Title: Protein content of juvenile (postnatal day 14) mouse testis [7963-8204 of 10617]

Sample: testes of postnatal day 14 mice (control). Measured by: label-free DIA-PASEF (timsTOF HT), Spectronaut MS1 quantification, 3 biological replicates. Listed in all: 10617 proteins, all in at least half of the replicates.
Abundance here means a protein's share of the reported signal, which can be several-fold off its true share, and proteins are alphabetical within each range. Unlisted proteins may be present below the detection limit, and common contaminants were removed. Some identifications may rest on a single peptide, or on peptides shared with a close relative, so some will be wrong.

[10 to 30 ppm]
RIKEN cDNA 1700019A02 gene (1700019A02Rik); ATP-binding cassette sub-family A member 9 (Abca9); Alpha/beta hydrolase domain-containing protein 17B (Abhd17b); Angiotensin-converting enzyme 2 (Ace2); Adenylate cyclase type 6 (Adcy6); Adhesion G protein-coupled receptor E5 (Adgre5); Manganese-dependent ADP-ribose/CDP-alcohol diphosphatase (Adprm); 1-acyl-sn-glycerol-3-phosphate acyltransferase beta (Agpat2); Akirin-2 (Akirin2); Aldehyde dehydrogenase family 3 member B1 (Aldh3b1); Fructose-bisphosphate aldolase (Aldoart2); Polyunsaturated fatty acid lipoxygenase ALOX15 (Alox15); Ankyrin repeat and SAM domain-containing 1 (Anks1); Anoctamin-10 (Ano10); Anthrax toxin receptor 2 (Antxr2); AP-4 complex subunit beta-1 (Ap4b1); Rho GTPase-activating protein 19 (Arhgap19); Armadillo repeat-containing, X-linked 4 (Armcx4); V-type proton ATPase 116 kDa subunit a 2 (Atp6v0a2); All-trans retinoic acid-induced differentiation factor (Atraid); Small ribosomal subunit protein mS38 (Aurkaip1); Protein BANP (Banp); BPI fold-containing family B, member 5 (Bpifb5); Protein BRICK1 (Brk1); BTB/POZ domain-containing protein 10 (Btbd10); Carbonic anhydrase 7 (Ca7); Calretinin (Calb2).
Calmodulin-regulated spectrin-associated protein 2 (Camsap2); Coiled-coil domain-containing protein 28B (Ccdc28b); G2/mitotic-specific cyclin-B2 (Ccnb2); CD63 antigen (Cd63); Cell division cycle-associated protein 2 (Cdca2); Cell division cycle-associated 7-like protein (Cdca7l); Cadherin-3 (Cdh3); Cyclin-dependent kinase-like 2 (Cdkl2); Cell growth regulator with RING finger domain protein 1 (Cgrrf1); Chromodomain-helicase-DNA-binding protein 1 (Chd1); Chromodomain-helicase-DNA-binding protein 6 (Chd6); Inhibitor of nuclear factor kappa-B kinase subunit alpha (Chuk); Protein Churchill (Churc1); Centrobin (Cntrob); Collagen alpha-1(IV) chain (Col4a1); Collagen alpha-4(IV) chain (Col4a4); E3 ubiquitin-protein ligase COP1 (Cop1); Cytochrome c oxidase assembly protein COX11, mitochondrial (Cox11); Cytochrome c oxidase assembly protein COX20, mitochondrial (Cox20); Cytochrome c oxidase subunit 7C, mitochondrial (Cox7c); Complexin-2 (Cplx2); Carboxypeptidase N catalytic chain (Cpn1); Capping protein-inhibiting regulator of actin dynamics (Cracd); DNA-directed RNA polymerase III subunit RPC9 (Crcp); CTD small phosphatase-like protein (Ctdspl); Dual adapter for phosphotyrosine and 3-phosphotyrosine and 3-phosphoinositide (Dapp1); Sphingolipid delta(4)-desaturase DES1 (Degs1).
DENN/MADD domain-containing 4A (Dennd4a); DENN domain-containing protein 5B (Dennd5b); Dixin (Dixdc1); Dual-specificity phosphatase 16 (Dusp16); Transcription factor E2F5 (E2f5); Endothelin-1 receptor (Ednra); EF-hand calcium-binding domain-containing protein 14 (Efcab14); Ephrin-B2 (Efnb2); Separin (Espl1); Exonuclease 1 (Exo1); Histone-lysine N-methyltransferase EZH2 (Ezh2); Tissue factor (F3); 40-kDa huntingtin-associated protein (F8a1); Protein FAM110B (Fam110b); Protein FAM151B (Fam151b); Protein fem-1 homolog A-A (Fem1aa); Bis(5'-adenosyl)-triphosphatase (Fhit); FLYWCH family member 2 (Flywch2); Flavin-containing monooxygenase 5 (Fmo5); Folylpolyglutamate synthase, mitochondrial (Fpgs); Fucose-1-phosphate guanylyltransferase (Fpgt); FYN-binding protein 2 (Fyb2); GRB2-associated-binding protein 3 (Gab3); Polypeptide N-acetylgalactosaminyltransferase 12 (Galnt12); Gem-associated protein 6 (Gemin6); GTPase IMAP family member 4 (Gimap4); GLIPR1-like protein 2 (Glipr1l2).
E3 ubiquitin-protein ligase RNF8 (Gm28043); N-acetylglucosamine-1-phosphotransferase subunits alpha/beta (Gnptab); Golgin subfamily A member 1 (Golga1); Vasculin-like protein 1 (Gpbp1l1); Gasdermin-E (Gsdme); Histocompatibility 2, Q region locus 4 (H2-Q4); 11-beta-hydroxysteroid dehydrogenase type 2 (Hsd11b2); 17-beta-hydroxysteroid dehydrogenase type 3 (Hsd17b3); Immediate early response 3-interacting protein 1 (Ier3ip1); Interferon-activable protein 211 (Ifi211); Intraflagellar transport protein 70A2 (Ift70a2); Ig heavy chain V region 102 (Ighv1-74); Immunoglobulin heavy variable 1-80 (Ighv1-80); Immunoglobulin kappa chain variable 8-27 (Igkv8-27); Immunity-related GTPase family M protein 3 (Igtp); Interleukin-1 receptor type 1 (Il1r1); Inverted formin-2 (Inf2); Phosphatidylinositol 3,4,5-trisphosphate 5-phosphatase 1 (Inpp5d); IQ domain-containing protein E (Iqce); KN motif and ankyrin repeat domain-containing protein 4 (Kank4); Histone acetyltransferase KAT2A (Kat2a); Histone acetyltransferase KAT2B (Kat2b); Kelch repeat and BTB domain-containing protein 11 (Kbtbd11); BTB/POZ domain-containing protein KCTD2 (Kctd2); BTB/POZ domain-containing protein KCTD7 (Kctd7); Kinesin-like protein KIF1A (Kif1a); Krueppel-like factor 13 (Klf13).
Histone-lysine N-methyltransferase 2A (Kmt2a); Inactive histone-lysine N-methyltransferase 2E (Kmt2e); Ligand-dependent corepressor (Lcor); Lipid droplet assembly factor 1 (Ldaf1); Low-density lipoprotein receptor (Ldlr); Protein Lines homolog 1 (Lins1); Endothelial lipase (Lipg); Lysosomal cobalamin transport escort protein LMBD1 (Lmbrd1); G-protein coupled receptor-associated protein LMBRD2 (Lmbrd2); Lysyl oxidase homolog 1 (Loxl1); Lysophosphatidic acid receptor 1 (Lpar1); Phosphatidate phosphatase LPIN1 (Lpin1); Leucine-rich repeat-containing protein 23 (Lrrc23); Latent-transforming growth factor beta-binding protein 3 (Ltbp3); LysM and putative peptidoglycan-binding domain-containing protein 1 (Lysmd1); Macrophage immunometabolism regulator (Macir); MAGE family member A6 (Magea6); 4933402E13Rik protein (Magec2); Dual specificity mitogen-activated protein kinase kinase 5 (Map2k5); Mitogen-activated protein kinase kinase kinase 20 (Map3k20); Multiple ankyrin repeats single KH domain-binding protein 3 (Maskbp3); Muscleblind-like protein 2 (Mbnl2); Microspherule protein 1 (Mcrs1); RNA-binding protein MEX3B (Mex3b); Microfibrillar-associated protein 2 (Mfap2); Tectonic-like complex member MKS1 (Mks1); Multiple myeloma tumor-associated protein 2 homolog (Mmtag2).
Molybdenum cofactor biosynthesis protein 1 (Mocs1); MAGUK p55 subfamily member 3 (Mpp3); Large ribosomal subunit protein mL53 (Mrpl53); Small ribosomal subunit protein uS17m (Mrps17); Condensin-2 complex subunit G2 (Ncapg2); Bifunctional heparan sulfate N-deacetylase/N-sulfotransferase 2 (Ndst2); Nectin-1 (Nectin1); Nuclear envelope integral membrane protein 1 (Nemp1); Neugrin (Ngrn); Nicotinamide N-methyltransferase (Nnmt); H/ACA ribonucleoprotein complex subunit 3 (Nop10); Ribosome biogenesis protein NSA2 homolog (Nsa2); Histone-lysine N-methyltransferase NSD3 (Nsd3); Mitochondrial coenzyme A diphosphatase NUDT8 (Nudt8); Outer dense fiber protein 2 (Odf2); OTU domain-containing protein 5 (Otud5); Polyadenylate-binding protein 1-like (Pabpc1l); PAXIP1-associated glutamate-rich protein 1A (Pagr1a); Paired box protein Pax-8 (Pax8); Polycomb group RING finger protein 6 (Pcgf6); Dual specificity calcium/calmodulin-dependent 3',5'-cyclic nucleotide phosphodiesterase 1A (Pde1a); Platelet endothelial cell adhesion molecule (Pecam1); Lysine-specific demethylase PHF2 (Phf2); Phosphorylase b kinase gamma catalytic chain, liver/testis isoform (Phkg2); Pleckstrin homology-like domain family A member 3 (Phlda3); Type 2 phosphatidylinositol 4,5-bisphosphate 4-phosphatase (Pip4p2); Pleckstrin homology domain-containing family H member 2 (Plekhh2).
Phospholipid phosphatase-related protein type 4 (Plppr4); Patatin-like phospholipase domain-containing protein 7 (Pnpla7); 5'-AMP-activated protein kinase subunit beta-1 (Prkab1); Endothelial protein C receptor (Procr); Serine protease 38 (Prss38); Receptor-type tyrosine-protein phosphatase S (Ptprs); Uncharacterized protein C15orf39 homolog (Q3TEI4); UPF0547 protein C16orf87 homolog (Q9CR55); Glutaminyl-peptide cyclotransferase-like protein (Qpctl); Rab11 family-interacting protein 2 (Rab11fip2); Ras-related protein Rab-27A (Rab27a); RAD51-associated protein 1 (Rad51ap1); Retinoic acid-induced protein 1 (Rai1); RNA-binding protein 12B-A (Rbm12b1); Calcipressin-1 (Rcan1); All-trans-retinol 13,14-reductase (Retsat); RNA exonuclease 4 (Rexo4); RecQ-mediated genome instability protein 2 (Rmi2); Rho-related GTP-binding protein RhoE (Rnd3); Ribosomal RNA-processing protein 7 homolog A (Rrp7a); RWD domain-containing protein 2A (Rwdd2a); Histone deacetylase complex subunit SAP30L (Sap30l); Protein SDA1 homolog (Sdad1); Semaphorin-5B (Sema5b); Histone-lysine N-methyltransferase SETMAR (Setmar); Sphingosine-1-phosphate phosphatase 1 (Sgpp1); SH2B adapter protein 3 (Sh2b3).
SH3 and PX domain-containing protein 2B (Sh3pxd2b); SHC-transforming protein 4 (Shc4); Mitochondrial 2-oxodicarboxylate carrier (Slc25a21); Anion exchange transporter (Slc26a7); Solute carrier family 2, facilitated glucose transporter member 1 (Slc2a1); SWI/SNF-related matrix-associated actin-dependent regulator of chromatin subfamily D member 3 (Smarcd3); Small integral membrane protein 12 (Smim12); U11/U12 small nuclear ribonucleoprotein 35 kDa protein (Snrnp35); Sorting nexin-25 (Snx25); Transcription factor Sp2 (Sp2); SPATS2-like protein (Spats2l); Spindlin interactor and repressor of chromatin-binding protein (Spindoc); 28S rRNA (uridine-N(3))-methyltransferase (Spout1); Osteopontin (Spp1); Serum response factor-binding protein 1 (Srfbp1); Signal recognition particle 54 kDa protein (Srp54c); CMP-N-acetylneuraminate-beta-galactosamide-alpha-2,3-sialyltransferase 2 (St3gal2); Signal transducer and transcription activator 6 (Stat6); T-cell activation inhibitor, mitochondrial (TCAIM); Transcription elongation factor A protein-like 9 (Tceal9); Ribosome quality control complex subunit TCF25 (Tcf25); Tectonic-1 (Tctn1); Transcription elongation factor, mitochondrial (Tefm); TCF3 fusion partner homolog (Tfpt); Thrombospondin-2 (Thbs2); Treslin (Ticrr); Toll-like receptor 3 (Tlr3).
TM2 domain-containing protein 2 (Tm2d2); Complex I assembly factor TMEM126B, mitochondrial (Tmem126b); Transmembrane protein 222 (Tmem222); Dolichyl-diphosphooligosaccharide--protein glycosyltransferase subunit TMEM258 (Tmem258); Protein O-mannosyl-transferase TMEM260 (Tmem260); Thymocyte selection-associated high mobility group box protein TOX (Tox); RING-type E3 ubiquitin transferase (Trim7); tRNA 2'-phosphotransferase 1 (Trpt1); Tetraspanin-15 (Tspan15); Tetraspanin-9 (Tspan9); Tubulin--tyrosine ligase (Ttl); Ubiquilin-3 (Ubqln3); Uracil phosphoribosyltransferase homolog (Uprt); Protein YIPF4 (Yipf4); Zinc finger and BTB domain-containing protein 14 (Zbtb14); Zinc finger and BTB domain-containing protein 24 (Zbtb24); Zinc finger CCCH-type antiviral protein 1 (Zc3hav1); Palmitoyltransferase ZDHHC20 (Zdhhc20); Palmitoyltransferase ZDHHC21 (Zdhhc21); Palmitoyltransferase ZDHHC6 (Zdhhc6); Zinc finger protein 280D (Zfp280d); Zinc finger protein 433 (Zfp433); Zinc finger protein 646 (Zfp646); Zinc finger protein 993 (Zfp993); Zinc finger protein with KRAB and SCAN domains 1 (Zkscan1); Zinc finger protein 618 (Znf618).